Zinc finger protein 131 (Znf131), Mus musculus

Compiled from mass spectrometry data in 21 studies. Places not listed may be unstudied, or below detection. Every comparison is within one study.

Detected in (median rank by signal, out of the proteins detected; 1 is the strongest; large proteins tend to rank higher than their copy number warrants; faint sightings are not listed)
immortalized bone marrow-derived macrophages | rank 2900 of 4900 (1 study)
CD4+ T cells | rank 3700 of 7100 (1 study)
B cells | rank 3700 of 7000 (2 studies, 3700 to 3800)
bone marrow inflammatory monocytes | rank 4200 of 6700 (1 study)
spinal cord macrophages | rank 5200 of 8400 (1 study)
blood progenitor cells | rank 5100 of 8300 (1 study)
embryonic stem cells | rank 4800 of 7200 (1 study)
CD8+ T cells | rank 5000 of 7500 (2 studies, 4600 to 5300)
glomeruli | rank 6600 of 9700 (1 study)

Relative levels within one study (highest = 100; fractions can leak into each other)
fractions of neural stem cells: nucleus 100, whole 33, cytosol 26

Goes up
Compound 27 Elovl1 inhibitor (5 days) vs vehicle [cytoplasmic fraction of bone marrow cells from INR leukemic mice co-cultured with bone marrow endothelial cells]: 1.8x (n=3)
Ant2 knockout vs wild type [CD8 T cells from spleen of mice]: quantified only in Ant2 knockout (n=5)
CYLD-deficient vs wild-type, day 4 of reprogramming [mouse embryonic fibroblasts and early iPSC colonies during reprogramming with Yamanaka factors]: 2x (n=3)

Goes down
anti-IgM (40 h) vs naive [B cells purified from lymph nodes of adult C57BL/6 mice]: 1.6x (n=3)
IgE and IL-4 vs untreated [cultured primary mouse mast cells]: quantified only in untreated (n=4)
IL-4 and IL-33 vs untreated [cultured primary mouse mast cells]: quantified only in untreated (n=4)
IgE, IL-4 and IL-33 vs untreated [cultured primary mouse mast cells]: quantified only in untreated (n=4)
GCN2iB vs DMSO, in normal arginine medium [mouse MBEC4 brain microvascular endothelial cells]: 1.7x (n=3)
rd10 (vehicle-treated) vs normal C57BL/6J [neural retina of mice at postnatal day 18]: 1.7x (n=4)

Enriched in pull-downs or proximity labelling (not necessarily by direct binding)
BirA*-LSD1 pull-down vs BirA*-NLS, retinoic acid for 24 h [streptavidin pull-downs from mouse embryonic stem cells stably expressing BirA* fusion proteins]: 2.8x (n=4)
BirA*-LSD1 pull-down vs BirA*-NLS, retinoic acid for 66 h [streptavidin pull-downs from mouse embryonic stem cells stably expressing BirA* fusion proteins]: 2.7x (n=4)

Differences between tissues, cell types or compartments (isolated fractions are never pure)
nucleus vs whole cell input [mouse neural stem cells]: 3x higher (n=4)
nucleus vs cytosol [mouse neural stem cells]: 3.8x higher (n=4)

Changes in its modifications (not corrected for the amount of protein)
S231 phosphorylation (Q8K3J5): JAK2 V617F vs wild-type JAK2, both untreated [mouse Ba/F3 pro-B cells expressing JAK2]: 1.6x higher (n=4)
S231 phosphorylation (Q8K3J5): Ybx1 shRNA knockdown vs non-targeting shRNA [mouse Ba/F3 pro-B cells expressing JAK2 V617F]: 1.7x lower (n=4)
S231 phosphorylation (Q8K3J5): p38a deletion (4-hydroxytamoxifen) vs ethanol vehicle [mouse mammary tumour cells with a conditional p38a (Mapk14) allele, SILAC-labelled cultures, phosphopeptide-enriched]: 1.5x lower (n=7)